**DHODH, Dihydroorotate dehydrogenase (quinone), mitochondrial in Sus scrofa**

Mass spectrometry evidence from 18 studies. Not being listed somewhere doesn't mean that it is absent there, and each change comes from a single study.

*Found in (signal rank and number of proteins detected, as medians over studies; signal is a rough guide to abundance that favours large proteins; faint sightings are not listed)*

anterior pituitary cells — rank 390 of 6400 (1 study)
caudate nucleus — rank 600 of 5100 (1 study)
liver — rank 1300 of 5600 (1 study)
pancreas — rank 1600 of 6500 (2 studies, 1100 to 2100)
proximal colon — rank 1300 of 3500 (1 study)
right ventricle — rank 1700 of 5000 (1 study)
heart — rank 880 of 1400 (1 study)
left ventricle — rank 1800 of 5000 (1 study)
left atrium — rank 2000 of 5200 (1 study)
right atrium — rank 2100 of 5200 (1 study)
pancreatic ductal organoids — rank 2700 of 8300 (1 study)
ileum — rank 1800 of 3300 (1 study)
distal colon — rank 1800 of 3200 (1 study)
heart — rank 1600 of 2400 (1 study)
endometrium — rank 2300 of 5100 (1 study)
kidney — rank 2000 of 3300 (1 study)
heart left ventricle — rank 2100 of 3500 (1 study)
lung — rank 3000 of 6100 (1 study)
granulosa cells — rank 2400 of 3700 (2 studies, 2200 to 2700)
cecum — rank 2400 of 3500 (1 study)
longissimus dorsi muscle — rank 3500 of 5100 (1 study)
pituitary gland — rank 4300 of 6400 (1 study)

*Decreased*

6 months vs 0 months old, small-body Lijiang pigs [longissimus dorsi muscle of small-body Lijiang pigs]: 1.5x (n=3)